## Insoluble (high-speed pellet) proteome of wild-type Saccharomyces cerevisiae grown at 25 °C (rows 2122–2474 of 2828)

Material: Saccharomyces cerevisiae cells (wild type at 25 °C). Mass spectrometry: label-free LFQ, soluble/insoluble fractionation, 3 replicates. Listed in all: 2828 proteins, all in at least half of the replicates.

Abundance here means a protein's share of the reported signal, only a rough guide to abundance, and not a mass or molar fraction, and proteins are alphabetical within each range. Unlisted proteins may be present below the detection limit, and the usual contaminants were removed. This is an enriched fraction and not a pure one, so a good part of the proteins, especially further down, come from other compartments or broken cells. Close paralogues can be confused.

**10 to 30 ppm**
Dol-P-Man:Man(7)GlcNAc(2)-PP-Dol alpha-1,6-mannosyltransferase (ALG12) [P53730]: usual location: endoplasmic reticulum; Actin-related protein 4 (ARP4) [P80428]: usual location: nucleus; Mitochondrial chaperone BCS1 (BCS1) [P32839]: usual location: mitochondrion; Bromodomain-containing factor 1 (BDF1) [P35817]: usual location: nucleus; SRR1-like protein BER1 (BER1) [Q06688]: usual location: cytoplasm and cytoskeleton; 3-hydroxyanthranilate 3,4-dioxygenase (BNA1) [P47096]: usual location: cytoplasm and nucleus; Protein BZZ1 (BZZ1) [P38822]: usual location: cytoplasm and cytoskeleton; Phosphopantetheine adenylyltransferase (CAB4) [P53332]: usual location: cytoplasm and nucleus; Thymidylate synthase (CDC21) [P06785]: usual location: nucleus.
mRNA-capping enzyme subunit beta (CET1) [O13297]: usual location: nucleus; Citrate synthase, peroxisomal (CIT2) [P08679]: usual location: cytoplasm and peroxisome; Choline kinase (CKI1) [P20485]: usual location: cytoplasm; Serine/threonine-protein phosphatase 2B catalytic subunit A1 (CNA1) [P23287]; Conserved oligomeric Golgi complex subunit 3 (COG3) [P40094]: usual location: Golgi; Ubiquinone biosynthesis protein COQ9, mitochondrial (COQ9) [Q05779]: usual location: mitochondrion; Cold sensitive U2 snRNA suppressor 2 (CUS2) [P53830]; Probable ATP-dependent RNA helicase DHR2 (DHR2) [P36009]: usual location: nucleus and nucleolus; 2-(3-amino-3-carboxypropyl)histidine synthase subunit 2 (DPH2) [P32461]: usual location: cytoplasm.
Protein DSS4 (DSS4) [P32601]; D-aminoacyl-tRNA deacylase (DTD1) [Q07648]: usual location: cytoplasm; Inactive metallocarboxypeptidase ECM14 (ECM14) [P38836]: usual location: vacuole and secreted; Small ribosomal subunit protein mS47 (EHD3) [P28817]: usual location: mitochondrion; Elongator complex protein 6 (ELP6) [Q04868]: usual location: cytoplasm and nucleus; Endoplasmic reticulum membrane protein complex subunit 10 (EMC10) [Q12025]: usual location: endoplasmic reticulum; Early meiotic induction protein 1 (EMI1) [Q04406]; Pre-mRNA polyadenylation factor FIP1 (FIP1) [P45976]: usual location: nucleus; Fork head protein homolog 1 (FKH1) [P40466]: usual location: nucleus and cytoplasm.
Family of serine hydrolases 3 (FSH3) [Q99369]; Plasma membrane iron permease (FTR1) [P40088]: usual location: membrane; Glutamate decarboxylase (GAD1) [Q04792]; Glycine cleavage system H protein, mitochondrial (GCV3) [P39726]: usual location: mitochondrion; Transcriptional activator/repressor GIS1 (GIS1) [Q03833]: usual location: nucleus; Protein GTS1 (GTS1) [P40956]: usual location: nucleus; Transcriptional activator HAA1 (HAA1) [Q12753]: usual location: nucleus; DNA mismatch repair protein HSM3 (HSM3) [P38348]: usual location: cytoplasm; Translation initiation factor IF-2, mitochondrial (IFM1) [P25038]: usual location: mitochondrion.
Imitation switch two complex protein 1 (ITC1) [P53125]: usual location: nucleus; Protein-toxin resistance protein KTD1 (KTD1) [P39548]: usual location: vacuole and Golgi; Pheromone receptor transcription factor (MCM1) [P11746]: usual location: nucleus; Mannose 6-phosphate receptor-like protein 1 (MRL1) [Q06815]: usual location: Golgi and endosome membrane; Large ribosomal subunit protein mL54 (MRPL37) [P36532]: usual location: mitochondrion; Large ribosomal subunit protein uL6m (MRPL6) [P32904]: usual location: mitochondrion; Small ribosomal subunit protein uS12m (MRPS12) [P53732]: usual location: mitochondrion; Small ribosomal subunit protein uS15m (MRPS28) [P21771]: usual location: mitochondrion; Meiotic sister chromatid recombination protein 1 (MSC1) [Q03104].
RNA polymerase I termination factor (NSI1) [Q12457]: usual location: nucleus and nucleolus; Dolichyl-diphosphooligosaccharide--protein glycosyltransferase subunit OST6 (OST6) [Q03723]: usual location: endoplasmic reticulum; Flavin prenyltransferase PAD1, mitochondrial (PAD1) [P33751]: usual location: mitochondrion; Pyridoxamine 5'-phosphate oxidase (PDX3) [P38075]: usual location: mitochondrion; Serine/threonine-protein kinase PKH3 (PKH3) [Q03306]; DNA polymerase alpha catalytic subunit A (POL1) [P13382]: usual location: nucleus; Inorganic pyrophosphatase, mitochondrial (PPA2) [P28239]: usual location: mitochondrion; Ribose-phosphate pyrophosphokinase 2 (PRS2) [P38620]: usual location: cytoplasm; Phosphatase PSR1 (PSR1/PSR2) [Q07800]: usual location: cell membrane.
Peroxisomal protein 2 (PXP2) [P47148]: usual location: peroxisome and cytoplasm; Protein RCR1 (RCR1) [P38212]: usual location: endoplasmic reticulum; Serine/threonine-protein kinase RIM15 (RIM15) [P43565]: usual location: cytoplasm and nucleus; RHO1 GDP-GTP exchange protein 2 (ROM2) [P51862]; DNA-directed RNA polymerase III subunit RPC9 (RPC17) [P47076]: usual location: nucleus; DNA-directed RNA polymerase III subunit RPC8 (RPC25) [P35718]: usual location: nucleus; DNA-directed RNA polymerase III subunit RPC7 (RPC31) [P17890]: usual location: nucleus; DNA-directed RNA polymerase III subunit RPC6 (RPC34) [P32910]: usual location: nucleus; Transcriptional regulatory protein RXT2 (RXT2) [P38255]: usual location: nucleus.
Transcriptional regulatory protein SDS3 (SDS3) [P40505]: usual location: nucleus; Exocyst complex component SEC10 (SEC10) [Q06245]; Protein transport protein SEC20 (SEC20) [P28791]: usual location: endoplasmic reticulum; Protein transport protein SEC39 (SEC39) [Q12745]: usual location: endoplasmic reticulum; Mediator of RNA polymerase II transcription subunit 16 (SIN4) [P32259]: usual location: nucleus; 6-phosphogluconolactonase-like protein 1 (SOL1) [P50278]: usual location: cytoplasm and nucleus; 6-phosphogluconolactonase-like protein 2 (SOL2) [P37262]: usual location: cytoplasm; Protein STU2 (STU2) [P46675]: usual location: cytoplasm and cytoskeleton; Regulatory protein SWI6 (SWI6) [P09959]: usual location: nucleus and cytoplasm.
Protein SYG1 (SYG1) [P40528]: usual location: cell membrane; RNA polymerase II transcription factor B subunit 3 (TFB3) [Q03290]: usual location: nucleus; Polyamine transporter 4 (TPO4) [Q12256]: usual location: cell membrane; tRNA (guanine(37)-N(1))-methyltransferase (TRM5) [P38793]: usual location: mitochondrion and nucleus; Vacuolar calcium ion transporter (VCX1) [Q99385]: usual location: vacuole; Vacuolar import and degradation protein 27 (VID27) [P40157]: usual location: cytoplasm; Vacuolar protein sorting-associated protein 35 (VPS35) [P34110]: usual location: membrane; WW domain-containing protein WWM1 (WWM1) [P43582]: usual location: cytoplasm and nucleus; Ankyrin repeat-containing protein YCR051W (YCR051W) [P25631].
Uncharacterized protein YDR239C (YDR239C) [Q03780]: usual location: cytoplasm; Uncharacterized protein YEL043W (YEL043W) [P32618]; Putative ATP-dependent RNA helicase YLR419W (YLR419W) [Q06698]: usual location: cytoplasm; Putative alanyl-tRNA editing protein alaX (YNL040W) [P53960]; Protein OS-9 homolog (YOS9) [Q99220]: usual location: endoplasmic reticulum.

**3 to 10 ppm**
Aminodeoxychorismate synthase (ABZ1) [P37254]: usual location: cytoplasm; Assembly-complementing factor 4 (ACF4) [P47129]; General amino acid permease AGP1 (AGP1) [P25376]: usual location: cell membrane; Altered inheritance rate of mitochondria protein 25 (AIM25) [P47140]: usual location: mitochondrion; Protein AIR1 (AIR1) [P40507]: usual location: cytoplasm and nucleus; Dolichyl-phosphate beta-glucosyltransferase (ALG5) [P40350]: usual location: endoplasmic reticulum; DNA damage tolerance protein RHC31 (AOS1) [Q06624]; Diadenosine 5',5'''-P1,P4-tetraphosphate phosphorylase 2 (APA2) [P22108]: usual location: cytoplasm and nucleus; Probable ERAD-associated E3 ubiquitin-protein ligase ASI1 (ASI3) [P53983]: usual location: nucleus; Autophagy-related protein 21 (ATG21) [Q02887]: usual location: cytoplasm and vacuole; Mitochondrial inner membrane protease ATP23 (ATP23) [P53722]: usual location: mitochondrion; GTPase-GDP dissociation stimulator BEM4 (BEM4) [P39011]: usual location: nucleus and cytoplasm; Geranylgeranyl transferase type-2 subunit alpha (BET4) [Q00618]; Protein BIG1 (BIG1) [P38813]: usual location: endoplasmic reticulum; Protein BIM1 (BIM1) [P40013]: usual location: cytoplasm and cytoskeleton.
Biotin synthase, mitochondrial (BIO2) [P32451]: usual location: mitochondrion; Proteasome activator BLM10 (BLM10) [P43583]: usual location: nucleus and cytoplasm; 25S rRNA (uridine(2634)-N(3))-methyltransferase (BMT5) [P40493]: usual location: nucleus and nucleolus; Probable kynurenine--oxoglutarate transaminase BNA3 (BNA3) [P47039]: usual location: cytoplasm and mitochondrion; Biotin--protein ligase (BPL1) [P48445]: usual location: cytoplasm; Nucleus export protein BRL1 (BRL1) [P38770]: usual location: nucleus; Binder of USO1 and GRH1 protein 1 (BUG1) [Q12191]: usual location: cytoplasm and Golgi; Ubiquitin ligase-binding protein BUL2 (BUL2) [Q03758]: usual location: cytoplasm; Dephospho-CoA kinase CAB5 (CAB5) [Q03941]: usual location: endoplasmic reticulum and mitochondrion; CCR4-associated factor 16 (CAF16) [P43569]: usual location: cytoplasm and nucleus; Cell division control protein 24 (CDC24) [P11433]; mRNA-capping enzyme subunit alpha (CEG1) [Q01159]: usual location: nucleus; Chitin synthase export chaperone (CHS7) [P38843]: usual location: endoplasmic reticulum; Calcineurin subunit B (CNB1) [P25296]; Hsp70/Hsp90 co-chaperone CNS1 (CNS1) [P33313]: usual location: cytoplasm.
Conserved oligomeric Golgi complex subunit 2 (COG2) [P53271]: usual location: Golgi; Conserved oligomeric Golgi complex subunit 6 (COG6) [P53959]: usual location: Golgi; Conserved oligomeric Golgi complex subunit 7 (COG7) [P53195]: usual location: Golgi; Peptidyl-prolyl cis-trans isomerase CYP7 (CPR7) [P47103]; Monopolin complex subunit CSM1 (CSM1) [P25651]: usual location: nucleus and nucleolus; Ataxin-10 homolog (CTR86) [P25355]: usual location: cytoplasm; Putative uridine kinase DAS2 (DAS2) [Q12084]: usual location: cytoplasm and nucleus; Sister chromatid cohesion protein DCC1 (DCC1) [P25559]; Deoxycytidylate deaminase (DCD1) [P06773]; Protein DCG1 (DCG1) [P32460]; Phosphatase DCR2 (DCR2) [Q05924]: usual location: cytoplasm; Diacylglycerol O-acyltransferase 1 (DGA1) [Q08650]: usual location: lipid droplet and endoplasmic reticulum; E3 ubiquitin-protein ligase DMA1 (DMA1) [P38823]: usual location: cytoplasm; 2-deoxyglucose-6-phosphate phosphatase 2 (DOG2/DOG1) [P38773]; DSC E3 ubiquitin ligase complex subunit 3 (DSC3) [Q12015]: usual location: endoplasmic reticulum.
Ubiquitin domain-containing protein DSK2 (DSK2) [P48510]: usual location: nucleus; DNA damage response protein kinase DUN1 (DUN1) [P39009]: usual location: nucleus; tRNA-dihydrouridine(16/17) synthase [NAD(P)(+)] (DUS1) [P53759]; Protein EAR1 (EAR1) [Q03212]: usual location: endosome membrane and vacuole; Pre-mRNA-splicing factor SLT11 (ECM2) [P38241]: usual location: nucleus; Putative ATP-dependent RNA helicase ECM32 (ECM32) [P32644]: usual location: cytoplasm; Protein-lysine N-methyltransferase EFM4 (EFM4) [P40516]: usual location: cytoplasm; Protein EGO2 (EGO2) [Q3E830]; Efficient mitochondria targeting-associated protein 19 (EMA19) [Q12155]: usual location: endoplasmic reticulum; Mitochondrial FAD-linked sulfhydryl oxidase ERV1 (ERV1) [P27882]: usual location: mitochondrion; RNA polymerase II subunit A C-terminal domain phosphatase (FCP1) [Q03254]: usual location: nucleus; Iron transporter FTH1 (FTH1) [P38310]: usual location: vacuole; Transcriptional regulatory protein GAT1 (GAT1) [P43574]: usual location: nucleus; Mitochondrial Rho GTPase 1 (GEM1) [P39722]: usual location: mitochondrion; Glycogenin-1 (GLG1) [P36143]: usual location: cytoplasm and vacuole.
GPI ethanolamine phosphate transferase 3 (GPI13) [Q07830]: usual location: endoplasmic reticulum; Monothiol glutaredoxin-5, mitochondrial (GRX5) [Q02784]: usual location: mitochondrion; Glutamate--cysteine ligase (GSH1) [P32477]; Glutathione synthetase GSH2 (GSH2) [Q08220]; Glucosidase 2 subunit beta (GTB1) [Q04924]: usual location: endoplasmic reticulum; Serine/threonine-protein kinase HAL5 (HAL5) [P38970]; HDA1 complex subunit 2 (HDA2) [Q06629]: usual location: nucleus; Oxygen-dependent coproporphyrinogen-III oxidase (HEM13) [P11353]: usual location: cytoplasm; 1-(5-phosphoribosyl)-5-[(5-phosphoribosylamino)methylideneamino] imidazole-4-carboxamide isomerase (HIS6) [P40545]: usual location: cytoplasm; ERAD-associated E3 ubiquitin-protein ligase component HRD3 (HRD3) [Q05787]: usual location: endoplasmic reticulum; High temperature lethal protein 1 (HTL1) [Q9URQ5]: usual location: nucleus; E3 ubiquitin-protein ligase HUL5 (HUL5) [P53119]: usual location: cytoplasm and cytosol; Ino eighty subunit 3 (IES3) [Q12345]: usual location: nucleus; Elongator complex protein 5 (IKI1) [P38874]: usual location: cytoplasm and nucleus; Golgin IMH1 (IMH1) [Q06704]: usual location: cytoplasm and Golgi.
Inner membrane assembly complex subunit 17 (INA17) [Q02888]: usual location: mitochondrion; Inositol monophosphatase 1 (INM1) [P38710]: usual location: cytoplasm and nucleus; Inositolphosphotransferase 1 (IPT1) [P38954]: usual location: Golgi; Inhibitory regulator protein IRA2 (IRA2) [P19158]: usual location: cytoplasm; Increased recombination centers protein 21 (IRC21) [Q04772]; IMP-specific 5'-nucleotidase 1 (ISN1) [Q99312]; Vacuolar protein sorting-associated protein IST1 (IST1) [P53843]: usual location: cytoplasm and endosome; J protein JJJ1 (JJJ1) [P53863]: usual location: nucleus; Importin beta-like protein KAP120 (KAP120) [Q02932]: usual location: cytoplasm and nucleus; Kexin (KEX2) [P13134]: usual location: Golgi; Target of rapamycin complex 1 subunit KOG1 (KOG1) [P38873]: usual location: cell membrane and vacuole; Probable mannosyltransferase KTR7 (KTR7) [P40504]: usual location: membrane; Proline-rich protein LAS17 (LAS17) [Q12446]; Lipid droplet hydrolase 1 (LDH1) [P38139]: usual location: lipid droplet; U2 small nuclear ribonucleoprotein A' (LEA1) [Q08963]: usual location: nucleus.
LAS seventeen-binding protein 5 (LSB5) [P25369]: usual location: cytoplasm and cell cortex; Protein LUC7 (LUC7) [Q07508]: usual location: nucleus; Repressor of RNA polymerase III transcription MAF1 (MAF1) [P41910]: usual location: cytoplasm and nucleus; ABC1 family protein MCP2 (MCP2) [Q06567]: usual location: mitochondrion; Malonyl CoA-acyl carrier protein transacylase, mitochondrial (MCT1) [Q12283]: usual location: mitochondrion; Mitochondrial distribution and morphology protein 34 (MDM34) [P53083]: usual location: mitochondrion; Mediator of RNA polymerase II transcription subunit 4 (MED4) [Q12343]: usual location: nucleus; Mediator of RNA polymerase II transcription subunit 6 (MED6) [P38782]: usual location: nucleus; Methylenetetrahydrofolate reductase 1 (MET12) [P46151]; Monoacylglycerol lipase (MGL2) [Q03649]; MICOS complex subunit MIC27 (MIC27) [P50945]: usual location: mitochondrion; Transcriptional regulator MIT1 (MIT1) [P40002]: usual location: cytoplasm and nucleus; Mitochondrial metal transporter 1 (MMT1) [Q03218]: usual location: mitochondrion; Mitochondrial metal transporter 2 (MMT2) [Q08970]: usual location: mitochondrion; Alpha-1,3-mannosyltransferase MNT3 (MNT3) [P40549]: usual location: Golgi.
CBK1 kinase activator protein MOB2 (MOB2) [P43563]: usual location: nucleus and cytoplasm; M-phase phosphoprotein 6 homolog (MPP6) [P53725]: usual location: nucleus; Large ribosomal subunit protein uL16m (MRPL16) [P38064]: usual location: mitochondrion; Large ribosomal subunit protein uL13m (MRPL23) [Q12487]: usual location: mitochondrion; Large ribosomal subunit protein mL40 (MRPL28) [P36527]: usual location: mitochondrion; Small ribosomal subunit protein uS9m (MRPS9) [P38120]: usual location: mitochondrion; MIOREX complex component 12 (MRX12) [P47084]: usual location: mitochondrion; Arginine--tRNA ligase, mitochondrial (MSR1) [P38714]: usual location: mitochondrion; Sorting nexin MVP1 (MVP1) [P40959]: usual location: cytoplasm and endosome membrane; Cytosolic Fe-S cluster assembly factor NAR1 (NAR1) [P23503]: usual location: cytoplasm and nucleus; N-alpha-acetyltransferase NAT5 (NAT5) [Q08689]: usual location: cytoplasm; Cytoplasmic tRNA 2-thiolation protein 2 (NCS2) [P53923]: usual location: cytoplasm; Non-histone protein 10 (NHP10) [Q03435]: usual location: nucleus; Nonsense-mediated mRNA decay protein 2 (NMD2) [P38798]: usual location: cytoplasm; Nonsense-mediated mRNA decay protein 5 (NMD5) [P46970]: usual location: nucleus and cytoplasm.
Protein NNF2 (NNF2) [P53253]: usual location: endoplasmic reticulum; Ectonucleotide pyrophosphatase/phosphodiesterase 1 (NPP1) [P25353]: usual location: membrane; Putative RNA-binding protein involved in heterochromatin assembly (NRP1) [P32770]: usual location: chromosome and nucleus; Stress response protein NST1 (NST1) [P53935]: usual location: cytoplasm; Transcriptional repressor OPI1 (OPI1) [P21957]: usual location: endoplasmic reticulum and nucleus; Origin recognition complex subunit 6 (ORC6) [P38826]: usual location: nucleus; Ubiquitin thioesterase OTU1 (OTU1) [P43558]: usual location: cytoplasm and nucleus; 5-oxoprolinase (OXP1) [P28273]: usual location: cytoplasm; Protein PAR32 (PAR32) [Q12515]: usual location: cytoplasm; EKC/KEOPS complex subunit PCC1 (PCC1) [Q3E833]: usual location: nucleus and chromosome; NuA3 HAT complex component PDP3 (PDP3) [Q06188]: usual location: nucleus and cytoplasm; Vacuolar membrane protein PEP3 (PEP3) [P27801]: usual location: vacuole; Peroxisomal membrane protein PEX31 (PEX31) [P53203]: usual location: peroxisome; Mediator of RNA polymerase II transcription subunit 3 (PGD1) [P40356]: usual location: nucleus; Phosphate system positive regulatory protein PHO81 (PHO81) [P17442]: usual location: cytoplasm and nucleus.
Cyclin-dependent protein kinase PHO85 (PHO85) [P17157]: usual location: cytoplasm and nucleus; Glutamine sensor PIB2 (PIB2) [P53191]: usual location: vacuole; [PSI+] induction protein 2 (PIN2) [Q12057]: usual location: membrane; [PSI+] inducibility protein 3 (PIN3) [Q06449]: usual location: cytoplasm and nucleus; Protein kinase C-like 1 (PKC1) [P24583]; DNA polymerase delta catalytic subunit (POL3) [P15436]: usual location: nucleus; DNA polymerase delta small subunit (POL31) [P46957]: usual location: nucleus; Ribonuclease P/MRP protein subunit POP5 (POP5) [P28005]: usual location: cytoplasm and nucleus; NADH kinase POS5, mitochondrial (POS5) [Q06892]: usual location: mitochondrion; Serine/threonine-protein phosphatase PP2A-1 catalytic subunit (PPH21) [P23594]; Endopolyphosphatase (PPN1) [Q04119]: usual location: vacuole and cytoplasm; U1 small nuclear ribonucleoprotein component PRP42 (PRP42) [Q03776]: usual location: nucleus; Cell wall protein PRY3 (PRY3) [P47033]: usual location: secreted and cell wall; Protein PSP1 (PSP1) [P50896]: usual location: cytoplasm and mitochondrion; Cell wall mannoprotein PST1 (PST1) [Q12355]: usual location: cell membrane and secreted.
Serine/threonine-protein phosphatase 4 regulatory subunit 3 (PSY2) [P40164]: usual location: nucleus; Protein phosphatase 2C homolog 7, mitochondrial (PTC7) [P38797]: usual location: mitochondrion; Pyruvate carboxylase 1 (PYC1) [P11154]: usual location: cytoplasm; Pyruvate kinase 2 (PYK2) [P52489]; DNA repair protein RAD51 (RAD51) [P25454]: usual location: nucleus and chromosome; Protein farnesyltransferase/geranylgeranyltransferase type-1 subunit alpha (RAM2) [P29703]: usual location: cytoplasm; 25S rRNA (cytosine(2278)-C(5))-methyltransferase (RCM1) [P53972]: usual location: nucleus and nucleolus; Transcriptional regulatory protein RCO1 (RCO1) [Q04779]: usual location: nucleus; DNA-binding protein REB1 (REB1) [P21538]: usual location: nucleus; Replication factor A protein 2 (RFA2) [P26754]: usual location: nucleus; Rho-type GTPase-activating protein 2 (RGA2) [Q06407]; Rho-GTPase-activating protein RGD2 (RGD2) [P43556]; Riboflavin synthase (RIB5) [P38145]; Large ribosomal subunit protein eL21B (RPL21B) [Q12672]: usual location: cytoplasm; Large ribosomal subunit protein eL22B (RPL22B) [P56628]: usual location: cytoplasm.
DNA-directed RNA polymerases I, II, and III subunit RPABC2 (RPO26) [P20435]: usual location: cytoplasm and nucleus; Regulator of rDNA transcription protein 14 (RRT14) [P40470]: usual location: nucleus and nucleolus; Diphthine methyltransferase (RRT2) [P38332]: usual location: cytoplasm and endosome; Chromatin structure-remodeling complex protein RSC30 (RSC30) [P38781]: usual location: nucleus; Small ribosomal subunit protein mS35 (RSM24) [Q03976]: usual location: mitochondrion; Small ribosomal subunit protein mS42 (RSM26) [P47141]: usual location: mitochondrion; Regulator of Ty1 transposition protein 107 (RTT107) [P38850]: usual location: nucleus; NEDD8-like protein RUB1 (RUB1) [Q03919]; GRIP domain-containing protein RUD3 (RUD3) [Q12234]: usual location: Golgi; Acyl-coenzyme A diphosphatase SCS3 (SCS3) [P53012]: usual location: endoplasmic reticulum; Glycerol-3-phosphate O-acyltransferase 1 (SCT1) [P32784]: usual location: endoplasmic reticulum; Probable family 17 glucosidase SCW11 (SCW11) [P53189]: usual location: secreted and cell wall; Exocyst complex component SEC15 (SEC15) [P22224]: usual location: cytoplasm and cell membrane; Histone-lysine N-methyltransferase, H3 lysine-36 specific (SET2) [P46995]: usual location: nucleus and chromosome; SAGA complex subunit SGF73 (SGF73) [P53165]: usual location: nucleus and cytoplasm.
Serine/threonine-protein kinase BUR1 (SGV1) [P23293]: usual location: nucleus; Cytochrome oxidase assembly protein SHY1 (SHY1) [P53266]: usual location: mitochondrion; NAD-dependent histone deacetylase SIR2 (SIR2) [P06700]: usual location: nucleus and nucleolus; Suppressor of lethality of KEX2 GAS1 double null mutant protein 1 (SKG1) [P36169]: usual location: cell membrane and bud membrane; Protein SKG3 (SKG3) [Q06315]: usual location: cytoplasm and bud neck; Protein SKG6 (SKG6) [P32900]: usual location: membrane; Antiviral protein SKI8 (SKI8) [Q02793]: usual location: cytoplasm and nucleus; Serine/threonine-protein kinase SKY1 (SKY1) [Q03656]; Uncharacterized protein SLP1 (SLP1) [Q12232]: usual location: endoplasmic reticulum; Sigma-like sequence protein 1, mitochondrial (SLS1) [P42900]: usual location: mitochondrion; Transcription regulatory protein SNF12 (SNF12) [P53628]: usual location: nucleus; Leucine-rich repeat-containing protein SOG2 (SOG2) [Q08817]: usual location: cytoplasm; Spindle pole body component SPC42 (SPC42) [P36094]: usual location: nucleus and cytoplasm; Phosphatidylinositol N-acetylglucosaminyltransferase GPI3 subunit (SPT14) [P32363]: usual location: endoplasmic reticulum; SAGA complex subunit SPT3 (SPT3) [P06844]: usual location: nucleus and cytoplasm.
Mediator of RNA polymerase II transcription subunit 20 (SRB2) [P34162]: usual location: nucleus; Mediator of RNA polymerase II transcription subunit 17 (SRB4) [P32569]: usual location: nucleus; L-threo-3-hydroxyaspartate ammonia-lyase (SRY1) [P36007]; General transcription and DNA repair factor IIH helicase/translocase subunit XPB/SSL2 (SSL2) [Q00578]: usual location: nucleus; Iron-sulfur cluster biogenesis chaperone, mitochondrial (SSQ1) [Q05931]: usual location: mitochondrion; Serine/threonine-protein kinase STE11 (STE11) [P23561]; Dipeptidyl aminopeptidase A (STE13) [P33894]: usual location: vacuole; Pheromone a factor receptor (STE3) [P06783]: usual location: membrane; Protein STE50 (STE50) [P25344]; Syntaxin-8 (SYN8) [P31377]: usual location: endosome membrane; Transcription initiation factor TFIID subunit 3 (TAF3) [Q12297]: usual location: nucleus; Cell division cycle protein CDT1 (TAH11) [P47112]: usual location: cytoplasm and nucleus; tRNA acetyltransferase TAN1 (TAN1) [P53072]: usual location: cytoplasm and nucleus; Protein TBF1 (TBF1) [Q02457]: usual location: nucleus and chromosome; TRAPP-associated protein TCA17 (TCA17) [P32613]: usual location: Golgi.
Protein TEX1 (TEX1) [P53851]: usual location: nucleus; Transcription initiation factor IIE subunit alpha (TFA1) [P36100]: usual location: nucleus; Triacylglycerol lipase 3 (TGL3) [P40308]: usual location: lipid droplet; THO complex subunit THP2 (THP2) [O13539]: usual location: nucleus; Mitochondrial import inner membrane translocase subunit TIM12 (TIM12) [P32830]: usual location: mitochondrion; t-SNARE affecting a late Golgi compartment protein 1 (TLG1) [Q03322]: usual location: Golgi and early endosome membrane; Transmembrane 9 superfamily member 3 (TMN3) [P40071]: usual location: Golgi; Transcriptional regulatory protein TOD6 (TOD6) [P34219]: usual location: cytoplasm and nucleus; Mitochondrial import receptor subunit TOM7 (TOM7) [P53507]: usual location: mitochondrion; Serine/threonine-protein kinase TOR1 (TOR1) [P35169]: usual location: cell membrane and vacuole; tRNA 2'-phosphotransferase (TPT1) [Q12272]; Uncharacterized protein TRE1 (TRE1) [Q08919]: usual location: cell membrane; tRNA (guanine(10)-N(2))-methyltransferase (TRM11) [Q12463]: usual location: cytoplasm; tRNA (uracil-O(2)-)-methyltransferase (TRM44) [Q02648]: usual location: cytoplasm; Trafficking protein particle complex II-specific subunit 120 (TRS120) [Q04183]: usual location: Golgi.
Trafficking protein particle complex subunit 33 (TRS33) [Q99394]: usual location: Golgi and endoplasmic reticulum; 20S rRNA accumulation protein 4 (TSR4) [P25040]: usual location: cytoplasm; Transposon Ty1-PL Gag polyprotein (TY1A-PL/TY1A-LR2/TY1A-ER1/…) [P0CX73]: usual location: cytoplasm; Transposon Ty2-C Gag polyprotein (TY2A-C/TY2A-DR3/TY2A-GR2/…) [P25383]: usual location: cytoplasm; tRNA wybutosine-synthesizing protein 3 (TYW3) [P53177]; Ubiquitin-activating enzyme E1-like (UBA2) [P52488]: usual location: nucleus; SUMO-conjugating enzyme UBC9 (UBC9) [P50623]: usual location: nucleus; Ubiquitin carboxyl-terminal hydrolase 15 (UBP15) [P50101]: usual location: cytoplasm and cytosol; Ubiquitin carboxyl-terminal hydrolase 2 (UBP2) [Q01476]; E3 ubiquitin-protein ligase UBR1 (UBR1) [P19812]; Ubiquitin fusion degradation protein 4 (UFD4) [P33202]; ULP1-interacting protein 3 (UIP3) [P39547]: usual location: nucleus and cell membrane; Transcriptional regulatory protein UME1 (UME1) [Q03010]: usual location: cytoplasm and nucleus; Dihydroorotase (URA4) [P20051]; Uridylate kinase (URA6) [P15700]: usual location: cytoplasm and nucleus.
Transcriptional regulator URE2 (URE2) [P23202]: usual location: cytoplasm; Ribosome biogenesis protein UTP30 (UTP30) [P36144]: usual location: nucleus and nucleolus; NAD(+) kinase (UTR1) [P21373]; Vacuole morphology and inheritance protein 14 (VAC14) [Q06708]: usual location: vacuole; Vacuolar protein sorting-associated protein 17 (VPS17) [P32913]: usual location: endomembrane system; Vacuolar protein sorting-associated protein 27 (VPS27) [P40343]: usual location: endosome membrane; RNA-binding protein VTS1 (VTS1) [Q08831]: usual location: cytoplasm and cytosol; Clathrin coat assembly protein AP180B (YAP1802) [P53309]: usual location: bud and bud neck; Uncharacterized protein YBL086C (YBL086C) [P38177]; Uncharacterized protein YBR197C (YBR197C) [P38306]; Uncharacterized protein YBR255C-A (YBR255C-A) [Q3E776]: usual location: membrane; Uncharacterized ABC transporter ATP-binding protein YDR061W (YDR061W) [Q12298]: usual location: mitochondrion; Sterol esterase 2 (YEH2) [Q07950]: usual location: cell membrane; 5'-deoxynucleotidase YGK1 (YGK1) [P53144]; Uncharacterized oxidoreductase YIR035C (YIR035C) [P40579].
Uncharacterized oxidoreductase YJR096W (YJR096W) [P47137]; Asparagine synthetase domain-containing protein YML096W (YML096W) [Q04489]: usual location: cytoplasm; Uncharacterized membrane protein YNL320W (YNL320W) [P42840]: usual location: mitochondrion; Probable dipeptidyl peptidase 3 (YOL057W) [Q08225]: usual location: cytoplasm; Uncharacterized hydrolase YOR131C (YOR131C) [Q12486]: usual location: cytoplasm and nucleus; Phosphorelay intermediate protein YPD1 (YPD1) [Q07688]: usual location: cytoplasm and nucleus; ADP-ribose pyrophosphatase (YSA1) [Q01976]; UPF0744 protein YSC83 (YSC83) [P32792]: usual location: mitochondrion; Endoribonuclease YSH1 (YSH1) [Q06224]: usual location: nucleus; Probable 26S proteasome subunit YTA6 (YTA6) [P40328]; ATPase histone chaperone YTA7 (YTA7) [P40340]: usual location: chromosome and centromere; Calcium channel YVC1 (YVC1) [Q12324]: usual location: vacuole.